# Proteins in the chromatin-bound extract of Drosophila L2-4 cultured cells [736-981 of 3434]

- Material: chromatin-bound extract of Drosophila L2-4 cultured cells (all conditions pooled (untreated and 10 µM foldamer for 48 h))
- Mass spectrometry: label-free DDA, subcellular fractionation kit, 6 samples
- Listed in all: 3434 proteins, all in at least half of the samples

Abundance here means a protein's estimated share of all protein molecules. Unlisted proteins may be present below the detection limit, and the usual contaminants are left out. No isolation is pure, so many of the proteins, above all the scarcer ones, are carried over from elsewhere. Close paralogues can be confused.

| rank | gene | accession | name | share (ppm) | seen in |
| --- | --- | --- | --- | --- | --- |
| 736 | Tspo | Q9VPR1 | GH02075p | 100 | 6/6 |
| 737 | HBS1 | Q9W074 | Protein HBS1 | 100 | 6/6 |
| 738 | pix | Q9VSS1 | Protein Pixie | 100 | 6/6 |
| 739 | GCS2beta | Q9VJD1 | Glucosidase 2 subunit beta | 100 | 6/6 |
| 740 | Arc1 | Q7K1U0 | Activity-regulated cytoskeleton associated protein 1 | 100 | 6/6 |
| 741 | Sap-r | Q8IMH4 | Saposin-related, isoform B | 100 | 6/6 |
| 742 | Samtor | Q9W138 | S-adenosylmethionine sensor upstream of mTORC1 | 100 | 6/6 |
| 743 | Srp54k | Q9V3D9 | Signal recognition particle 54 kDa protein | 100 | 6/6 |
| 744 | AIMP2 | Q9VUR3 | Probable aminoacyl tRNA synthase complex-interacting multifunctional protein 2 | 100 | 6/6 |
| 745 | ox | Q9XY35 | Cytochrome b-c1 complex subunit 9 | 100 | 5/6 |
| 746 | Sf3b3 | Q9W0M7 | Splicing factor 3B subunit 3 | 100 | 6/6 |
| 747 | Dmel\CG11444 | Q9W4J4 | GM14292p | 100 | 6/6 |
| 748 | l(2)gl | P08111 | Lethal(2) giant larvae protein | 100 | 6/6 |
| 749 | ATPCL | Q7KN85 | ATP-citrate synthase | 99 | 6/6 |
| 750 | Act42A | P02572 | Actin-42A | 99 | 5/6 |
| 751 | Synd | A0A0B4KH28 | Syndapin, isoform C | 99 | 6/6 |
| 752 | Dmel\CG8003 | Q9VTB0 | LD35289p | 99 | 6/6 |
| 753 | Map60 | Q7K180 | LD02709p | 98 | 6/6 |
| 754 | ncd | P20480 | Protein claret segregational | 98 | 6/6 |
| 755 | Afg3l2 | Q8T4G5 | AFG3 like matrix AAA peptidase subunit 2, isoform A | 98 | 6/6 |
| 756 | drk | Q08012 | Growth factor receptor-bound protein 2 | 98 | 6/6 |
| 757 | Aats-val | Q0E993 | Valine--tRNA ligase | 98 | 6/6 |
| 758 | eff | P25867 | Ubiquitin-conjugating enzyme E2-17 kDa | 98 | 5/6 |
| 759 | GS | Q9VVA4 | Glutamate synthase (NADH) | 98 | 6/6 |
| 760 | Snx1 | Q9VQQ6 | FI18122p1 | 97 | 6/6 |
| 761 | mts | P23696 | Serine/threonine-protein phosphatase PP2A | 97 | 6/6 |
| 762 | Arf4 | P40945 | ADP ribosylation factor 4 | 97 | 6/6 |
| 763 | Cp190 | Q24478 | Centrosome-associated zinc finger protein Cp190 | 97 | 6/6 |
| 764 | Nmdmc | Q04448 | Bifunctional methylenetetrahydrofolate dehydrogenase/cyclohydrolase, mitochondrial | 97 | 6/6 |
| 765 | prtp | Q9VYV3 | Thioredoxin domain-containing protein 5 homolog | 97 | 6/6 |
| 766 | Dmel\CG11164 | Q9VYA4 | Ribonuclease H2 subunit B | 97 | 6/6 |
| 767 | Dmel\CG7182 | Q9VSI1 | LD21269p | 97 | 6/6 |
| 768 | Bin1 | Q9VEX9 | Histone deacetylase complex subunit SAP18 | 96 | 6/6 |
| 769 | AP-2sigma | Q9VDC3 | AP complex subunit sigma | 96 | 6/6 |
| 770 | Snx6 | Q9VLQ9 | Sorting nexin | 96 | 6/6 |
| 771 | hfp | Q8T6B9 | Poly(U)-binding-splicing factor hfp | 96 | 6/6 |
| 772 | robl | Q7KMS3 | Dynein light chain roadblock | 96 | 6/6 |
| 773 | Adf1 | P05552 | Transcription factor Adf-1 | 96 | 6/6 |
| 774 | CG14286 | Q9VE11 | UPF0488 protein CG14286 | 95 | 6/6 |
| 775 | dock | Q8IPW2 | SH2/SH3 adapter protein dreadlocks | 95 | 6/6 |
| 776 | slik | B7YZQ1 | Sterile20-like kinase, isoform F | 95 | 6/6 |
| 777 | Hat1 | Q0KIB3 | Histone acetyltransferase type B catalytic subunit | 95 | 6/6 |
| 778 | Rpn5 | Q9V3Z4 | GH11341p | 95 | 6/6 |
| 779 | kermit | Q7JX82 | GH21964p | 95 | 6/6 |
| 780 | CG5412 | Q9VDL1 | Esterase CG5412 | 94 | 6/6 |
| 781 | ergic53 | Q9V3A8 | Ergic53, isoform A | 94 | 6/6 |
| 782 | Fs(2)Ket | O18388 | Importin subunit beta | 94 | 6/6 |
| 783 | Usp10 | Q9W0L7 | ubiquitinyl hydrolase 1 | 94 | 6/6 |
| 784 | CG15014 | Q9VZD8 | THUMP domain-containing protein 1 homolog | 94 | 6/6 |
| 785 | Dmel\CG1532 | Q9VRD4 | Glyoxalase domain-containing protein 4 | 94 | 6/6 |
| 786 | Pef | Q7K2L7 | GH27120p | 93 | 6/6 |
| 787 | Dmel\CG8460 | Q9VLS0 | Chitinase domain-containing protein 1 | 93 | 6/6 |
| 788 | U2af50 | Q24562 | Splicing factor U2AF 50 kDa subunit | 93 | 5/6 |
| 789 | CkIIbeta | P08182 | Casein kinase II subunit beta | 93 | 6/6 |
| 790 | lwr | Q7KNM2 | Dorsal interacting protein 4 | 93 | 6/6 |
| 791 | P5CDh1 | Q9VNX4 | Multifunctional fusion protein | 92 | 6/6 |
| 792 | Gint3 | Q7K0S5 | GDI interacting protein 3, isoform B | 92 | 6/6 |
| 793 | mor | Q9VF03 | Brahma associated protein 155 kDa | 92 | 6/6 |
| 794 | Sec24CD | Q9VQ94 | LP05220p | 92 | 6/6 |
| 795 | Otud6 | Q9VUN9 | ubiquitinyl hydrolase 1 | 92 | 6/6 |
| 796 | UQCR-6.4 | Q500Y7 | GEO11443p1 | 92 | 6/6 |
| 797 | Polr1C | Q9VMX3 | DNA-directed RNA polymerases I and III subunit RPAC1 | 91 | 6/6 |
| 798 | Coa7 | Q9W5N0 | Cytochrome c oxidase assembly factor 7 homolog | 91 | 6/6 |
| 799 | yata | Q9VAH7 | N-terminal kinase-like protein | 91 | 6/6 |
| 800 | Amun | Q9VYV4 | Amun, isoform A | 91 | 6/6 |
| 801 | Larp4B | Q9I7T7 | La-related protein Larp4B | 91 | 6/6 |
| 802 | beta-Spec | Q00963 | Spectrin beta chain | 91 | 6/6 |
| 803 | CAH3 | Q9W3C8 | Carbonic anhydrase 3, isoform A | 90 | 6/6 |
| 804 | CD98hc | Q9VHX9 | Alpha-glucosidase | 90 | 6/6 |
| 805 | hts | Q02645 | Protein hu-li tai shao | 90 | 6/6 |
| 806 | SMC2 | Q7KK96 | Structural maintenance of chromosomes protein | 90 | 6/6 |
| 807 | Sec23 | Q9VNF8 | Protein transport protein SEC23 | 90 | 6/6 |
| 808 | dco | O76324 | Discs overgrown protein kinase | 89 | 6/6 |
| 809 | Ublcp1 | Q9XZ16 | Ubiquitin-like domain-containing CTD phosphatase 1 | 89 | 6/6 |
| 810 | Lis-1 | Q7KNS3 | Lissencephaly-1 homolog | 89 | 6/6 |
| 811 | Gapdh1 | P07486 | Glyceraldehyde-3-phosphate dehydrogenase 1 | 89 | 6/6 |
| 812 | Syb | P18489 | Synaptobrevin | 89 | 6/6 |
| 813 | Ilk | Q9V400 | Integrin linked kinase, isoform A | 88 | 6/6 |
| 814 | LSm1 | Q9W2K2 | U6 snRNA-associated Sm-like protein LSm1 | 88 | 6/6 |
| 815 | Setd3 | Q9W3U1 | Actin-histidine N-methyltransferase | 88 | 6/6 |
| 816 | indra | Q8IRH5 | Zinc finger protein indra | 88 | 6/6 |
| 817 | Nmd3 | O46050 | 60S ribosomal export protein NMD3 | 88 | 6/6 |
| 818 | Dmel\CG6195 | Q9VDV2 | AT06125p | 88 | 6/6 |
| 819 | Jra | P18289 | Transcription factor Jra | 87 | 6/6 |
| 820 | eIF3a | Q9VN25 | Eukaryotic translation initiation factor 3 subunit A | 87 | 6/6 |
| 821 | orion | Q9W3M4 | LD24308p | 87 | 6/6 |
| 822 | MAP1A | Q9VC48 | Methionine aminopeptidase | 87 | 6/6 |
| 823 | CysRS | Q7KN90 | Cysteine--tRNA ligase, cytoplasmic | 87 | 6/6 |
| 824 | ena | Q8T4F7 | Protein enabled | 87 | 6/6 |
| 825 | Nle | Q9VPR4 | Protein Notchless | 87 | 6/6 |
| 826 | CG32920 | Q9VEC8 | RE23139p1 | 86 | 6/6 |
| 827 | Arp2 | P45888 | Actin-related protein 2 | 86 | 6/6 |
| 828 | rush | O76902 | Pleckstrin homology domain-containing family F member 1 homolog | 86 | 5/6 |
| 829 | Glycogenin | Q9W2J6 | Glycogenin, isoform B | 86 | 5/6 |
| 830 | hnRNP | A1ZBB4 | Uncharacterized protein, isoform B | 86 | 6/6 |
| 831 | psidin | Q9VDQ7 | Phagocyte signaling-impaired protein | 86 | 6/6 |
| 832 | CG8331-RB | A1Z9M2 | Receptor expression-enhancing protein | 85 | 6/6 |
| 833 | IntS11 | Q9VAH9 | Integrator complex subunit 11 | 85 | 6/6 |
| 834 | Psa | Q8IRH1 | Puromycin-sensitive aminopeptidase | 85 | 6/6 |
| 835 | Dip-B | Q9VFQ9 | Dipeptidase B, isoform A | 85 | 6/6 |
| 836 | CG17544-RA | Q9VIX4 | Acyl-coenzyme A oxidase | 85 | 6/6 |
| 837 | Dmel\CG3436 | Q9VPL0 | U5 small nuclear ribonucleoprotein 40 kDa protein | 85 | 6/6 |
| 838 | msps | Q9VEZ3 | Protein mini spindles | 84 | 6/6 |
| 839 | CG11583 | Q9VZE6 | Ribosome biogenesis protein BRX1 homolog | 84 | 5/6 |
| 840 | Cat | P17336 | Catalase | 83 | 6/6 |
| 841 | Dmel\CG5131 | Q9VJD0 | Mitochondrial inner membrane protease ATP23 | 83 | 5/6 |
| 842 | Ufm1 | A8DYH2 | Ubiquitin-fold modifier 1 | 83 | 6/6 |
| 843 | stai | Q9GQR5 | RH02809p | 83 | 6/6 |
| 844 | bcn92 | O46098 | LYR motif-containing protein 4 homolog | 82 | 6/6 |
| 845 | BcDNA:RH42907 | Q8IQB7 | MIP21654p | 82 | 6/6 |
| 846 | pit | Q9VD51 | Probable ATP-dependent RNA helicase pitchoune | 82 | 6/6 |
| 847 | muc | Q9VM14 | Dihydrolipoamide acetyltransferase component of pyruvate dehydrogenase complex | 82 | 6/6 |
| 848 | Vps29 | Q9VPX5 | Vacuolar protein sorting-associated protein 29 | 82 | 6/6 |
| 849 | CG11076-RA | Q7KQM8 | Uncharacterized protein, isoform D | 82 | 6/6 |
| 850 | flr | Q9VU68 | Actin-interacting protein 1 | 81 | 6/6 |
| 851 | LD24471 | O77477 | LD24471p | 81 | 6/6 |
| 852 | Prx5 | Q960M4 | Peroxiredoxin-5 | 81 | 6/6 |
| 853 | mt:CoII | P00408 | Cytochrome c oxidase subunit 2 | 81 | 6/6 |
| 854 | Rpt1 | Q7KMQ0 | 26S proteasome regulatory subunit 7 | 81 | 6/6 |
| 855 | Karl | Q9VYU5 | Karl, isoform A | 81 | 6/6 |
| 856 | Dmel\CG17266 | Q4V5H1 | Peptidyl-prolyl cis-trans isomerase | 81 | 6/6 |
| 857 | HP4 | Q9VSC4 | FI16703p1 | 81 | 4/6 |
| 858 | mod(mdg4) | Q86B87 | Modifier of mdg4 | 81 | 6/6 |
| 859 | FRG1 | Q9VWA8 | Protein FRG1 homolog | 80 | 6/6 |
| 860 | Prosbeta6 | P40304 | Proteasome subunit beta type-1 | 80 | 6/6 |
| 861 | Dek | A1ZAK4 | Dek, isoform A | 80 | 6/6 |
| 862 | GlyRS | Q9VUK8 | Glycine--tRNA ligase | 80 | 6/6 |
| 863 | U2A | Q9V4Q8 | Probable U2 small nuclear ribonucleoprotein A' | 80 | 6/6 |
| 864 | TSG101 | Q9VVA7 | Tumor suppressor protein 101 | 80 | 6/6 |
| 865 | CG32500 | Q8SY96 | NFU1 iron-sulfur cluster scaffold homolog, mitochondrial | 80 | 6/6 |
| 866 | Uggt | Q09332 | UDP-glucose:glycoprotein glucosyltransferase | 80 | 6/6 |
| 867 | Rpn12 | Q9V436 | 26S proteasome non-ATPase regulatory subunit 8 | 80 | 6/6 |
| 868 | CG6316 | Q8SZY9 | LD47413p | 80 | 6/6 |
| 869 | Ar4 | Q7JVH6 | LD24696p | 80 | 6/6 |
| 870 | l(1)G0334 | Q7KVX1 | Pyruvate dehydrogenase E1 component subunit alpha | 79 | 6/6 |
| 871 | Arpc3A | Q9VF28 | Actin-related protein 2/3 complex subunit 3 | 79 | 6/6 |
| 872 | Scot | Q9W058 | Succinyl-CoA:3-ketoacid-coenzyme A transferase, mitochondrial | 79 | 6/6 |
| 873 | Sgt | Q9VJD4 | LD24721p | 79 | 6/6 |
| 874 | pav | Q9VZF5 | Kinesin-like protein | 78 | 6/6 |
| 875 | Pglym78 | Q9VAN7 | Phosphoglycerate mutase | 78 | 6/6 |
| 876 | CHMP2B | Q9VRJ5 | Charged multivesicular body protein 2b | 78 | 6/6 |
| 877 | rumi | Q8T045 | O-glucosyltransferase rumi | 78 | 6/6 |
| 878 | Prosalpha3 | P18053 | Proteasome subunit alpha type-4 | 78 | 6/6 |
| 879 | Dmel\CG8289 | X2JFW6 | Uncharacterized protein, isoform B | 77 | 3/6 |
| 880 | Myo61F | Q23979 | Unconventional myosin IC | 77 | 6/6 |
| 881 | CG1542 | Q9V9Z9 | Probable rRNA-processing protein EBP2 homolog | 77 | 4/6 |
| 882 | Dmel\CG13220 | Q6NP72 | GEO09659p1 | 77 | 6/6 |
| 883 | Dmel\CG9330 | Q9VW13 | ATP-binding cassette sub-family F member 3 | 77 | 6/6 |
| 884 | Sucb | Q9V470 | Succinate--CoA ligase | 77 | 6/6 |
| 885 | Hacl | Q7K3B7 | 2-hydroxyacyl-CoA lyase | 77 | 6/6 |
| 886 | RfC4 | P53034 | Replication factor C subunit 2 | 77 | 6/6 |
| 887 | gro | P16371 | Protein groucho | 76 | 6/6 |
| 888 | Mtr4 | Q9Y134 | RNA helicase | 76 | 6/6 |
| 889 | Nasp | Q9I7K6 | Nuclear autoantigenic sperm protein homolog | 76 | 6/6 |
| 890 | Aladin | Q9W351 | Aladin | 76 | 6/6 |
| 891 | TBPH | Q8SXP8 | TAR DNA-binding protein 43 | 76 | 6/6 |
| 892 | Cypl | Q9W0Q2 | Peptidyl-prolyl cis-trans isomerase | 75 | 6/6 |
| 893 | Col4a1 | P08120 | Collagen alpha-1(IV) chain | 75 | 6/6 |
| 894 | Dbp73D | P26802 | Probable ATP-dependent RNA helicase Dbp73D | 75 | 6/6 |
| 895 | TppII | Q9V6K1 | Tripeptidyl-peptidase 2 | 75 | 6/6 |
| 896 | mbo | Q9GYU8 | Nuclear pore complex protein Nup88 | 75 | 6/6 |
| 897 | CG4972-RA | Q9VKZ7 | Nicalin | 75 | 6/6 |
| 898 | CG9132 | Q9VXB0 | NECAP-like protein CG9132 | 74 | 6/6 |
| 899 | cindr | Q9VA36 | CIN85 and CD2AP related, isoform C | 74 | 6/6 |
| 900 | epsilonCOP | Q9Y0Y5 | Coatomer subunit epsilon | 74 | 6/6 |
| 901 | asf1 | Q9V464 | Histone chaperone asf1 | 74 | 6/6 |
| 902 | mRpL40 | Q9VGP7 | Mitochondrial ribosomal protein L40 | 74 | 6/6 |
| 903 | mRpL2 | Q9VTF8 | Mitochondrial ribosomal protein L2 | 74 | 6/6 |
| 904 | EB-SUN | A1ZBF1 | FI16628p1 | 74 | 6/6 |
| 905 | Dmel\CG5510 | Q9VCC2 | RE50040p | 73 | 6/6 |
| 906 | Dmel\CG5854 | Q9VCF8 | LD23561p | 73 | 6/6 |
| 907 | peng | O61345 | Protein penguin | 73 | 6/6 |
| 908 | Sqor | Q9VZF6 | Sulfide:quinone oxidoreductase, mitochondrial | 72 | 6/6 |
| 909 | Coprox | Q9V3D2 | Oxygen-dependent coproporphyrinogen-III oxidase | 72 | 6/6 |
| 910 | anon-WO0172774.58 | Q9VTZ7 | LD47970p | 72 | 6/6 |
| 911 | ben | P35128 | Ubiquitin-conjugating enzyme E2 N | 72 | 6/6 |
| 912 | Sgt1 | Q9VHT3 | CG9617 protein | 72 | 6/6 |
| 913 | Gbeta13F | P26308 | Guanine nucleotide-binding protein subunit beta-1 | 72 | 6/6 |
| 914 | Nipsnap | Q9VXK0 | Protein NipSnap | 71 | 6/6 |
| 915 | CG11005 | Q8SX57 | LD44221p | 71 | 6/6 |
| 916 | Bsg | Q8IPG9 | Basigin, isoform A | 71 | 6/6 |
| 917 | Idh3b | Q9VD58 | Isocitric dehydrogenase subunit beta | 71 | 6/6 |
| 918 | Dhpr | Q9VSU6 | Dihydropteridine reductase | 71 | 6/6 |
| 919 | i207 | Q9W550 | FI20216p1 | 71 | 6/6 |
| 920 | dre4 | Q8IRG6 | FACT complex subunit spt16 | 71 | 6/6 |
| 921 | mahe | Q9W3M7 | RNA helicase | 71 | 6/6 |
| 922 | p47 | Q7K3Z3 | NSFL1 cofactor p47 | 71 | 6/6 |
| 923 | HDAC1 | Q94517 | Histone deacetylase HDAC1 | 71 | 6/6 |
| 924 | PpD3 | Q9VH81 | Protein-serine/threonine phosphatase | 70 | 6/6 |
| 925 | mRpS33 | Q9VEV5 | Small ribosomal subunit protein mS33 | 70 | 3/6 |
| 926 | PDCD-5 | Q9VUZ8 | GEO07442p1 | 70 | 6/6 |
| 927 | Dmel\CG1902 | Q7K1M4 | SD04017p | 70 | 5/6 |
| 928 | Uch | P35122 | Ubiquitin carboxyl-terminal hydrolase | 70 | 6/6 |
| 929 | eIF2D | Q9NG60 | Eukaryotic translation initiation factor 2D | 70 | 6/6 |
| 930 | mei-38 | Q9W584 | FI07204p | 70 | 6/6 |
| 931 | glu | Q9V3A7 | Structural maintenance of chromosomes protein | 70 | 6/6 |
| 932 | pr | P48611 | 6-pyruvoyl tetrahydrobiopterin synthase | 70 | 4/6 |
| 933 | EMC3 | Q9VKR0 | ER membrane protein complex subunit 3 | 69 | 6/6 |
| 934 | Dmel\CG5346 | Q9VCZ2 | FI07970p | 69 | 6/6 |
| 935 | Dmel\CG11790 | Q8SWX6 | GH08893p | 69 | 5/6 |
| 936 | Srp9 | Q9VSC1 | Signal recognition particle 9 kDa protein | 68 | 6/6 |
| 937 | Nup54 | Q9V6B9 | Probable nucleoporin Nup54 | 68 | 6/6 |
| 938 | Poc1 | Q9VU65 | POC1 centriolar protein homolog | 68 | 6/6 |
| 939 | Dmel\CG7519 | M9PGB6 | Uncharacterized protein, isoform B | 68 | 6/6 |
| 940 | Nup44A | Q7K2X8 | Nucleoporin seh1 | 68 | 6/6 |
| 941 | Rab5 | Q9V3I2 | Ras-related protein Rab5 | 68 | 6/6 |
| 942 | Cyt-c1 | Q9VRL0 | Cytochrome c1, isoform A | 68 | 6/6 |
| 943 | CG5969 | Q9VPE4 | Vacuolar ATPase assembly integral membrane protein VMA21 homolog | 68 | 5/6 |
| 944 | rl | P40417 | Mitogen-activated protein kinase ERK-A | 67 | 6/6 |
| 945 | Dmel\CG9752 | Q9W2I2 | Queuosine salvage protein | 67 | 5/6 |
| 946 | Aats-his | Q9VWT1 | Histidine--tRNA ligase | 67 | 6/6 |
| 947 | Ras64B | P04388 | Ras-like protein 2 | 67 | 6/6 |
| 948 | CG3961-RD | E2QCY2 | Arachidonate--CoA ligase | 67 | 6/6 |
| 949 | LD45253 | Q9VL29 | GEO11246p1 | 66 | 6/6 |
| 950 | ArfGAP3 | M9PGG0 | ADP-ribosylation factor GTPase activating protein 3, isoform E | 66 | 6/6 |
| 951 | Fkbp14 | Q9V3V2 | Peptidylprolyl isomerase | 66 | 6/6 |
| 952 | Dpm1 | Q9VIU7 | Dolichol-phosphate mannosyltransferase subunit 1 | 66 | 6/6 |
| 953 | Irp-1B | Q9VGZ3 | Citrate hydro-lyase | 66 | 6/6 |
| 954 | Dmel\CG4849 | Q9VAX8 | 116 kDa U5 small nuclear ribonucleoprotein component | 66 | 6/6 |
| 955 | sgg | P18431 | Protein kinase shaggy | 66 | 6/6 |
| 956 | Ugt317A1 | Q9W228 | RE07815p | 66 | 6/6 |
| 957 | bor | Q9VEX6 | ATPase family AAA domain-containing protein 3A homolog | 65 | 6/6 |
| 958 | VhaSFD | Q9V3J1 | V-type proton ATPase subunit H | 65 | 6/6 |
| 959 | Oat | Q9VW26 | Ornithine aminotransferase, mitochondrial | 65 | 6/6 |
| 960 | larp | Q9VAW5 | La-related protein 1 | 65 | 6/6 |
| 961 | Dmel\CG4612 | Q9W158 | LD36772p | 65 | 6/6 |
| 962 | Mcm5 | Q9VGW6 | DNA replication licensing factor Mcm5 | 65 | 6/6 |
| 963 | Dak1 | Q9VBI2 | UMP-CMP kinase | 65 | 5/6 |
| 964 | Nup107 | Q9V466 | Nuclear pore complex protein Nup107 | 65 | 6/6 |
| 965 | Dbct | Q9VXY3 | Dihydrolipoamide acetyltransferase component of pyruvate dehydrogenase complex | 65 | 6/6 |
| 966 | LKR | Q9VLX0 | Lysine ketoglutarate reductase/saccharopine dehydrogenase, isoform A | 65 | 6/6 |
| 967 | Rpn13 | Q7K2G1 | Proteasomal ubiquitin receptor ADRM1 homolog | 64 | 6/6 |
| 968 | Hibadh | Q9V8M5 | 3-hydroxyisobutyrate dehydrogenase, mitochondrial | 64 | 6/6 |
| 969 | Vps24 | Q9VN02 | GH14561p | 64 | 6/6 |
| 970 | Pfdn6 | Q9VW56 | Probable prefoldin subunit 6 | 64 | 6/6 |
| 971 | BEAF-32 | Q94513 | Boundary element associated factor | 64 | 6/6 |
| 972 | BcDNA:LD24586 | Q8I937 | Ribosome biogenesis regulatory protein | 64 | 4/6 |
| 973 | mIF3 | Q4V619 | IP07950p | 64 | 6/6 |
| 974 | CG11334 | Q9V9X4 | Methylthioribose-1-phosphate isomerase | 63 | 6/6 |
| 975 | gammaCOP | Q8I0G5 | Coatomer subunit gamma | 63 | 6/6 |
| 976 | CG5641 | Q9VG73 | Interleukin enhancer-binding factor 2 homolog | 63 | 6/6 |
| 977 | EMC4 | Q9VNQ3 | ER membrane protein complex subunit 4 | 63 | 6/6 |
| 978 | Zasp52 | A1ZA47 | PDZ and LIM domain protein Zasp | 63 | 6/6 |
| 979 | Bdbt | Q9VDE4 | Protein Bride of doubletime | 63 | 6/6 |
| 980 | SrpRbeta | Q9VSN9 | Signal recognition particle receptor subunit beta | 63 | 6/6 |
| 981 | Dmel\CG8199 | Q9VHB8 | 2-oxoisovalerate dehydrogenase subunit alpha | 63 | 6/6 |